== Plasmodium falciparum nuclear proteins captured by a tri-acetylated histone H4 tail peptide ==

Biotinylated histone H4 tail peptides carrying acetyl groups on lysines 5, 8 and 12 were incubated with native nuclear extract from mixed asexual blood-stage P. falciparum. What they captured was compared with the capture by the same peptide without modifications. Proteins preferring the acetylated tail are candidate acetyl-lysine readers, such as bromodomain proteins, or partners of those readers.

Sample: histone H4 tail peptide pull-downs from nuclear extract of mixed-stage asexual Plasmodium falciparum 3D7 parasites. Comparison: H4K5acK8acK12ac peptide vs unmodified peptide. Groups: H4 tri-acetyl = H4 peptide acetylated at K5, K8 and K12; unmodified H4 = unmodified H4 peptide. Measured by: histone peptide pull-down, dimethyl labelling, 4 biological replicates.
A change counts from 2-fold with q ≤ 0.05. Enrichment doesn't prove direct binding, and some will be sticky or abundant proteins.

Of 735 proteins compared, 5 were enriched.

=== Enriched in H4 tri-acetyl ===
{"gene": "PF3D7_0707200", "protein": "Uncharacterized protein", "fold": "230×", "consistent_replicates": "3/3", "q": 0.03}
{"gene": "PF3D7_1033700", "protein": "Bromodomain protein 1", "fold": "6.3×", "consistent_replicates": "4/4", "q": 0.03}
{"gene": "PF3D7_1124300", "protein": "Uncharacterized protein", "fold": "5.5×", "consistent_replicates": "4/4", "q": 0.03}
{"gene": "PF3D7_1212900", "protein": "Bromodomain protein 2, putative", "fold": "4.3×", "consistent_replicates": "4/4", "q": 0.03}
{"gene": "PF3D7_0829200", "protein": "Prohibitin", "fold": "3.5×", "consistent_replicates": "4/4", "q": 0.04}

The strongest preference is shown by PF3D7_0707200, a protein with no recognisable reader domain, which may be a new type of acetyl-lysine binder. Bromodomain proteins 1 and 2 and their partner PF3D7_1124300 follow. Abundant histones and ribosomal proteins bind the unmodified peptide better, which is a common non-specific effect in peptide pull-downs. The four replicates are two independent nuclear extracts, each measured as a forward and a label-swapped reverse pull-down.